Proteome of Pseudomonas aeruginosa lacking the Juk immune system, five minutes after phiKZ infection (rows 1–238 of 3344)

Pseudomonas aeruginosa cells without the jumbophage killer (Juk) immune system were infected with the jumbo phage phiKZ at a multiplicity of 2.5 and harvested five minutes later. phiKZ builds a protein shell around its replicating genome inside the host. Juk is a two-protein bacterial defence, JukA and JukB, that acts early in infection by such phages.

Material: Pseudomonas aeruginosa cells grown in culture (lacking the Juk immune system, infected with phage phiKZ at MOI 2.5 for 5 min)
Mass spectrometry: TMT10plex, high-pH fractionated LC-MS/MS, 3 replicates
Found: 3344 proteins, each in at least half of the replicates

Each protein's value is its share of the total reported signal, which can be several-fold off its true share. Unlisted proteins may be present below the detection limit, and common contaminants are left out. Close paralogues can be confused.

tufA (Elongation factor Tu) [P09591]: 29000 ppm; groEL (Chaperonin GroEL) [P30718]: 29000 ppm; oprF (Outer membrane porin F) [P13794]: 21000 ppm; fusA (Elongation factor G 1) [Q9HWD2]: 16000 ppm; rpoC (DNA-directed RNA polymerase subunit beta') [Q9HWC9]: 14000 ppm; rplL (Large ribosomal subunit protein bL12) [Q9HWC8]: 13000 ppm; rplA (Large ribosomal subunit protein uL1) [Q9HWC6]: 13000 ppm; rpoB (DNA-directed RNA polymerase subunit beta) [Q51561]: 11000 ppm; atpA (ATP synthase subunit alpha) [Q9HT18]: 11000 ppm; rpsA (Small ribosomal subunit protein bS1) [Q9HZ71]: 11000 ppm; oprI (Major outer membrane lipoprotein) [P11221]: 8700 ppm; rpsG (Small ribosomal subunit protein uS7) [Q9HWD1]: 8500 ppm; tsf (Elongation factor Ts) [O82851]: 8400 ppm; rplB (Large ribosomal subunit protein uL2) [Q9HWD8]: 8400 ppm; rpsD (Small ribosomal subunit protein uS4) [O52759]: 8300 ppm; groES (Co-chaperonin GroES) [P30720]: 8200 ppm; dnaK (Chaperone protein DnaK) [Q9HV43]: 8100 ppm; rpsC (Small ribosomal subunit protein uS3) [Q9HWE1]: 8000 ppm; rplE (Large ribosomal subunit protein uL5) [Q9HWE7]: 7600 ppm.
aceE (Pyruvate dehydrogenase E1 component) [Q59637]: 7400 ppm; lpdG (Dihydrolipoyl dehydrogenase) [Q9I3D1]: 7200 ppm; rplR (Large ribosomal subunit protein uL18) [Q9HWF1]: 6700 ppm; atpD (ATP synthase subunit beta) [Q9HT20]: 6700 ppm; rpsH (Small ribosomal subunit protein uS8) [Q9HWE9]: 6500 ppm; rplW (Large ribosomal subunit protein uL23) [Q9HWD7]: 6200 ppm; rplK (Large ribosomal subunit protein uL11) [Q9HWC5]: 6200 ppm; rplF (Large ribosomal subunit protein uL6) [Q9HWF0]: 6000 ppm; rpsL (Small ribosomal subunit protein uS12) [Q9HWD0]: 5900 ppm; rpsR (Small ribosomal subunit protein bS18) [Q9HUN0]: 5800 ppm; rpsF (Small ribosomal subunit protein bS6) [Q9HUM9]: 5700 ppm; rplJ (Large ribosomal subunit protein uL10) [Q9HWC7]: 5600 ppm; rplC (Large ribosomal subunit protein uL3) [Q9HWD5]: 5400 ppm; rpsE (Small ribosomal subunit protein uS5) [Q9HWF2]: 5400 ppm; tig (Trigger factor) [Q9I2U2]: 5400 ppm; rpsM (Small ribosomal subunit protein uS13) [Q9HWF7]: 5300 ppm; rplD (Large ribosomal subunit protein uL4) [Q9HWD6]: 5200 ppm; sucD (Succinate--CoA ligase [ADP-forming] subunit alpha) [Q51567]: 5200 ppm; pnp (Polyribonucleotide nucleotidyltransferase) [Q9HV59]: 5100 ppm.
acnB (Aconitate hydratase B) [Q9I2V5]: 5000 ppm; rplI (Large ribosomal subunit protein bL9) [Q9HUN2]: 5000 ppm; rplU (Large ribosomal subunit protein bL21) [Q9HVL6]: 4900 ppm; rpsK (Small ribosomal subunit protein uS11) [Q9HWF8]: 4900 ppm; ndk (Nucleoside diphosphate kinase) [Q59636]: 4700 ppm; sucC (Succinate--CoA ligase [ADP-forming] subunit beta) [P53593]: 4700 ppm; rplN (Large ribosomal subunit protein uL14) [Q9HWE5]: 4700 ppm; rpsB (Small ribosomal subunit protein uS2) [O82850]: 4700 ppm; rplP (Large ribosomal subunit protein uL16) [Q9HWE2]: 4600 ppm; rpsO (Small ribosomal subunit protein uS15) [Q9HV58]: 4500 ppm; rplO (Large ribosomal subunit protein uL15) [Q9HWF4]: 4500 ppm; rpsI (Small ribosomal subunit protein uS9) [Q9HVY3]: 4500 ppm; hupB (DNA-binding protein HU-beta) [P05384]: 4500 ppm; fusB (Elongation factor G 2) [Q9I244]: 4400 ppm; rplM (Large ribosomal subunit protein uL13) [Q9HVY2]: 4400 ppm; rplQ (Large ribosomal subunit protein bL17) [O52761]: 4200 ppm; PA0456 (Probable cold-shock protein) [Q9I662]: 4200 ppm; sdhA (Succinate dehydrogenase flavoprotein subunit) [Q9I3D5]: 4100 ppm; rplX (Large ribosomal subunit protein uL24) [Q9HWE6]: 4100 ppm.
rplV (Large ribosomal subunit protein uL22) [Q9HWE0]: 4000 ppm; PA3529 (Alkyl hydroperoxide reductase C) [Q9HY81]: 4000 ppm; rplT (Large ribosomal subunit protein bL20) [Q9I0A2]: 4000 ppm; rpsU (Small ribosomal subunit protein bS21) [Q9I5V8]: 3900 ppm; rpsS (Small ribosomal subunit protein uS19) [Q9HWD9]: 3800 ppm; rpsJ (Small ribosomal subunit protein uS10) [Q9HWD4]: 3800 ppm; infB (Translation initiation factor IF-2) [Q9HV55]: 3700 ppm; htpG (Chaperone protein HtpG) [Q9I3C5]: 3400 ppm; PA4429 (Probable cytochrome c1) [Q9HVY6]: 3400 ppm; idh (Isocitrate dehydrogenase) [Q9I0L4]: 3400 ppm; PA3001 (Glyceraldehyde-3-phosphate dehydrogenase) [Q9HZK4]: 3200 ppm; rpoA (DNA-directed RNA polymerase subunit alpha) [O52760]: 3100 ppm; rpsQ (Small ribosomal subunit protein uS17) [Q9HWE4]: 2900 ppm; rpmE (Large ribosomal subunit protein bL31) [Q9HUD0]: 2800 ppm; rpsN (Small ribosomal subunit protein uS14) [Q9HWE8]: 2800 ppm; glnA (Glutamine synthetase) [Q9HU65]: 2700 ppm; sucA (Oxoglutarate dehydrogenase (succinyl-transferring)) [Q9I3D3]: 2700 ppm; ahpC (Alkyl hydroperoxide reductase C) [Q9I6Z3]: 2700 ppm; rpmA (Large ribosomal subunit protein bL27) [Q9HVL7]: 2700 ppm.
rpmB (Large ribosomal subunit protein bL28) [Q9HTN8]: 2600 ppm; rplS (Large ribosomal subunit protein bL19) [Q9HXQ2]: 2600 ppm; carB (Carbamoyl phosphate synthase large chain) [P38100]: 2600 ppm; icd (Isocitrate dehydrogenase) [Q9I0L5]: 2600 ppm; nrdA (Ribonucleoside-diphosphate reductase) [Q9I4I1]: 2500 ppm; accC (Biotin carboxylase) [P37798]: 2400 ppm; pal (Peptidoglycan-associated lipoprotein) [Q9I4Z4]: 2400 ppm; glyA3 (Serine hydroxymethyltransferase 3) [Q9HVI7]: 2400 ppm; mvaT (MvaT) [Q9HW86]: 2300 ppm; sucB (Dihydrolipoyllysine-residue succinyltransferase component of 2-oxoglutarate dehydrogenase complex) [Q9I3D2]: 2300 ppm; pilA (Type IV major pilin protein PilA) [P04739]: 2300 ppm; PA5046 (Malic enzyme) [Q9HUD3]: 2300 ppm; typA (50S ribosomal subunit assembly factor BipA) [Q9HU67]: 2200 ppm; purL (Phosphoribosylformylglycinamidine synthase) [Q9HXN2]: 2200 ppm; gdhB (NAD-specific glutamate dehydrogenase) [Q9HZE0]: 2200 ppm; aspS (Aspartate--tRNA(Asp/Asn) ligase) [Q51422]: 2100 ppm; rpsP (Small ribosomal subunit protein bS16) [Q9HXP9]: 2100 ppm; ppsA (Phosphoenolpyruvate synthase) [Q9I2W9]: 2100 ppm; PHIKZ054 (Chimallin) [Q8SDA8]: 2100 ppm.
rpmC (Large ribosomal subunit protein uL29) [Q9HWE3]: 2100 ppm; ilvC (Ketol-acid reductoisomerase (NADP(+))) [Q9HVA2]: 2000 ppm; pckA (Phosphoenolpyruvate carboxykinase (ATP)) [Q9HTZ7]: 2000 ppm; ahcY (Adenosylhomocysteinase) [Q9I685]: 2000 ppm; rpoD (RNA polymerase sigma factor RpoD) [P26480]: 1900 ppm; cspA (Major cold shock protein CspA) [P95459]: 1900 ppm; PA0070 (Gly-zipper_Omp domain-containing protein) [Q9I762]: 1900 ppm; sodB (Superoxide dismutase [Fe]) [P53641]: 1900 ppm; PA2760 (Probable outer membrane protein) [Q9I083]: 1900 ppm; oprE (Anaerobically-induced outer membrane porin OprE) [G3XDA5]: 1900 ppm; rplY (Large ribosomal subunit protein bL25) [Q9HVC4]: 1800 ppm; rne (Ribonuclease E) [Q9HZM8]: 1800 ppm; alaS (Alanine--tRNA ligase) [Q9I553]: 1800 ppm; purA (Adenylosuccinate synthetase) [Q9HUM6]: 1800 ppm; lysS (Lysine--tRNA ligase) [Q9HXU0]: 1800 ppm; rluB (Ribosomal large subunit pseudouridine synthase B) [Q9HZ55]: 1800 ppm; PA3309 (Usp domain-containing protein) [Q9HYT5]: 1800 ppm; ettA (Energy-dependent translational throttle protein EttA) [Q9HVJ1]: 1800 ppm; putA (Bifunctional protein PutA) [Q9I5F6]: 1800 ppm.
fabV (Enoyl-[acyl-carrier-protein] reductase [NADH]) [Q9HZP8]: 1700 ppm; frr (Ribosome-recycling factor) [O82853]: 1700 ppm; davT (5-aminovalerate aminotransferase DavT) [Q9I6M4]: 1700 ppm; Q8SD42 (Major capsid protein): 1600 ppm; PA5201 (S1 motif domain-containing protein) [Q9HTY8]: 1600 ppm; nusA (Transcription termination/antitermination protein NusA) [Q9HV54]: 1600 ppm; atpF (ATP synthase subunit b) [Q9HT16]: 1600 ppm; sdhB (Succinate dehydrogenase (B subunit)) [Q9I3D4]: 1600 ppm; fabG (3-oxoacyl-[acyl-carrier-protein] reductase FabG) [O54438]: 1600 ppm; rho (Transcription termination factor Rho) [Q9HTV1]: 1600 ppm; deaD (ATP-dependent RNA helicase DeaD) [Q9I003]: 1600 ppm; pepA (Cytosol aminopeptidase) [O68822]: 1500 ppm; aceF (Dihydrolipoyllysine-residue acetyltransferase component of pyruvate dehydrogenase complex) [Q59638]: 1500 ppm; tktA (Transketolase) [Q9I5Y8]: 1500 ppm; clpX (ATP-dependent Clp protease ATP-binding subunit ClpX) [Q9I2U0]: 1500 ppm; gyrB (DNA gyrase subunit B) [Q9I7C2]: 1500 ppm; valS (Valine--tRNA ligase) [Q9HXH0]: 1500 ppm; leuS (Leucine--tRNA ligase) [Q9HX33]: 1400 ppm; gyrA (DNA gyrase subunit A) [P48372]: 1400 ppm.
gltA (Citrate synthase) [P14165]: 1400 ppm; etfB (Electron transfer flavoprotein subunit beta) [Q9HZP6]: 1400 ppm; arcA (Arginine deiminase) [P13981]: 1400 ppm; oprD (Porin D) [P32722]: 1400 ppm; thrS (Threonine--tRNA ligase) [Q9I099]: 1400 ppm; PA3940 (Probable DNA binding protein) [Q9HX76]: 1400 ppm; arcB (Ornithine carbamoyltransferase, catabolic) [P08308]: 1400 ppm; wbpA (UDP-N-acetyl-D-glucosamine 6-dehydrogenase) [G3XD94]: 1300 ppm; ppiD (Peptidyl-prolyl cis-trans isomerase D) [Q9I2T8]: 1300 ppm; guaB (Inosine-5'-monophosphate dehydrogenase) [Q9HXM5]: 1300 ppm; guaA (GMP synthase [glutamine-hydrolyzing]) [Q9HXM6]: 1300 ppm; PA3729 (Flotillin family protein) [Q9HXR3]: 1300 ppm; icmP (Insulin-cleaving metalloproteinase outer membrane protein) [Q9HW32]: 1300 ppm; rpmG (Large ribosomal subunit protein bL33) [Q9HTN9]: 1300 ppm; minD (Septum site-determining protein MinD) [Q9HYZ6]: 1300 ppm; glyS (Glycine--tRNA ligase beta subunit) [Q9I7B8]: 1300 ppm; clpB (Chaperone protein ClpB) [Q9HVN5]: 1300 ppm; accD (Acetyl-coenzyme A carboxylase carboxyl transferase subunit beta) [Q9HZA7]: 1300 ppm; metG (Methionine--tRNA ligase) [Q9HYC7]: 1300 ppm.
secD (Protein translocase subunit SecD) [Q9HXI1]: 1300 ppm; topA (DNA topoisomerase 1) [Q9HZJ5]: 1300 ppm; lon (Lon protease) [Q9I2T9]: 1200 ppm; etfA (Electron transfer flavoprotein subunit alpha) [Q9HZP7]: 1200 ppm; aspA (Aspartate ammonia-lyase) [Q9HTD7]: 1200 ppm; eno (Enolase) [Q9HXZ5]: 1200 ppm; pctB (Methyl-accepting chemotaxis protein PctB) [Q9HW91]: 1200 ppm; Q8SDE8 (PHIKZ014): 1200 ppm; rhlE (ATP-dependent RNA helicase RhlE) [Q9I689]: 1200 ppm; pykA (Pyruvate kinase) [Q9HW72]: 1200 ppm; hflK (Protein HflK) [Q9HUM2]: 1100 ppm; glyA2 (Serine hydroxymethyltransferase 2) [Q9I138]: 1100 ppm; lptD (LPS-assembly protein LptD) [Q9I5U2]: 1100 ppm; ccoP1 (Cbb3-type cytochrome c oxidase subunit) [Q9I3G5]: 1100 ppm; atpH (ATP synthase subunit delta) [Q9HT17]: 1100 ppm; davD (Glutarate-semialdehyde dehydrogenase) [Q9I6M5]: 1100 ppm; ftsZ (Cell division protein FtsZ) [P47204]: 1100 ppm; cycB (Cytochrome c5) [Q9HTQ4]: 1100 ppm; fliC (B-type flagellin) [P72151]: 1100 ppm.
mreB (Cell shape-determining protein MreB) [Q9HVU0]: 1100 ppm; purH (Bifunctional purine biosynthesis protein PurH) [Q9HUV9]: 1100 ppm; PA3647 (Skp-like protein) [Q9HXY5]: 1100 ppm; iscS (Cysteine desulfurase IscS) [Q9HXI8]: 1000 ppm; aspC (Aspartate aminotransferase) [P72173]: 1000 ppm; fba (Fructose-bisphosphate aldolase) [Q9I5Y1]: 1000 ppm; lysC (Aspartokinase) [O69077]: 1000 ppm; nuoG (NADH-quinone oxidoreductase subunit G) [Q9I0J6]: 1000 ppm; pctC (Methyl-accepting chemotaxis protein PctC) [Q9HW93]: 1000 ppm; proS (Proline--tRNA ligase) [Q9I502]: 1000 ppm; ppa (Inorganic pyrophosphatase) [Q9HWZ6]: 1000 ppm; dnaN (Beta sliding clamp) [Q9I7C4]: 1000 ppm; rpsT (Small ribosomal subunit protein bS20) [Q9HVM1]: 990 ppm; PA2735 (Site-specific DNA-methyltransferase (adenine-specific)) [Q9I0A7]: 990 ppm; gatB (Aspartyl/glutamyl-tRNA(Asn/Gln) amidotransferase subunit B) [Q9HVT7]: 980 ppm; accA (Acetyl-coenzyme A carboxylase carboxyl transferase subunit alpha) [Q9HXZ2]: 980 ppm; murA (UDP-N-acetylglucosamine 1-carboxyvinyltransferase) [Q9HVW7]: 980 ppm; trxA (Thioredoxin) [Q9X2T1]: 970 ppm; glyA1 (Serine hydroxymethyltransferase 1) [Q9HTE9]: 970 ppm.
secA (Protein translocase subunit SecA) [Q9LCT3]: 950 ppm; opr86 (Outer membrane protein assembly factor BamA) [Q9HXY4]: 940 ppm; PA5441 (Outer membrane assembly lipoprotein YfiO) [Q9HTC5]: 940 ppm; mexA (Multidrug resistance protein MexA) [P52477]: 940 ppm; fabB (Beta-ketoacyl-ACP synthase I) [Q9I3B2]: 940 ppm; glnS (Glutamine--tRNA ligase) [Q9I2U8]: 940 ppm; infC (Translation initiation factor IF-3) [Q9I0A0]: 930 ppm; ileS (Isoleucine--tRNA ligase) [Q9HVM4]: 920 ppm; PA4333 (Fumarate hydratase class I) [Q9HW68]: 910 ppm; purB (Adenylosuccinate lyase) [Q9I0K9]: 900 ppm; sthA (Soluble pyridine nucleotide transhydrogenase) [P57112]: 890 ppm; PA4639 (Lipoprotein) [Q9HVF2]: 890 ppm; pyrG (CTP synthase) [Q9HXZ4]: 880 ppm; pctA (Methyl-accepting chemotaxis protein PctA) [G3XD24]: 880 ppm; lepA (Elongation factor 4) [Q9I5G8]: 880 ppm; rpoZ (DNA-directed RNA polymerase subunit omega) [Q9HTM1]: 870 ppm; glmM (Phosphoglucosamine mutase) [Q9HV50]: 870 ppm; ftsH (ATP-dependent zinc metalloprotease FtsH) [Q9HV48]: 870 ppm; PA2634 (Isocitrate lyase) [Q9I0K4]: 870 ppm.
algP (Transcriptional regulatory protein AlgP) [P15276]: 860 ppm; efp (Elongation factor P) [Q9HZZ2]: 850 ppm; argG (Argininosuccinate synthase) [Q9HY84]: 840 ppm; metK (S-adenosylmethionine synthase) [Q9I5Z0]: 840 ppm; PA3262 (Peptidyl-prolyl cis-trans isomerase) [Q9HYX8]: 830 ppm; PA2953 (Electron transfer flavoprotein-ubiquinone oxidoreductase) [Q9HZP5]: 830 ppm; pheT (Phenylalanine--tRNA ligase beta subunit) [Q9I0A4]: 820 ppm; rpmH (Large ribosomal subunit protein bL34) [P29436]: 820 ppm; grpE (Protein GrpE) [Q9HV42]: 810 ppm; argS (Arginine--tRNA ligase) [Q9HUC8]: 810 ppm; hcp1 (Protein hcp1) [Q9I747]: 810 ppm; bamB (Outer membrane protein assembly factor BamB) [Q9HXJ7]: 800 ppm; ssb (Single-stranded DNA-binding protein) [P40947]: 800 ppm; acnA (Aconitate hydratase A) [Q9I3F5]: 800 ppm; hslU (ATP-dependent protease ATPase subunit HslU) [Q9HUC5]: 790 ppm; wbpE (UDP-2-acetamido-2-deoxy-3-oxo-D-glucuronate aminotransferase) [Q9HZ76]: 790 ppm; ffh (Signal recognition particle protein) [Q9HXP8]: 790 ppm; trpS (Tryptophan--tRNA ligase) [Q9HVX6]: 770 ppm; adk (Adenylate kinase) [Q9HXV4]: 770 ppm.
dnaE (DNA polymerase III subunit alpha) [Q9HXZ1]: 770 ppm; oprG (Outer membrane protein OprG) [Q9HWW1]: 770 ppm; nrdB (Ribonucleoside-diphosphate reductase subunit beta) [Q9I4I2]: 760 ppm; fabY (Beta-ketoacyl-[acyl-carrier-protein] synthase FabY) [Q9HU15]: 760 ppm; katA (Catalase A) [O52762]: 750 ppm; pilQ (Fimbrial assembly protein PilQ) [P34750]: 750 ppm; PA3801 (Ancillary SecYEG translocon subunit) [Q9HXJ6]: 750 ppm; cc4 (Cytochrome c4) [P00106]: 740 ppm; rnr (Ribonuclease R) [Q9HUM7]: 740 ppm; PA5005 (Probable carbamoyl transferase) [Q9HUG0]: 740 ppm.

Five minutes into infection the most abundant proteins are still host proteins, mainly translation factors, ribosomal proteins, RNA polymerase and chaperones. Phage proteins make up only a small part of the total at this early time.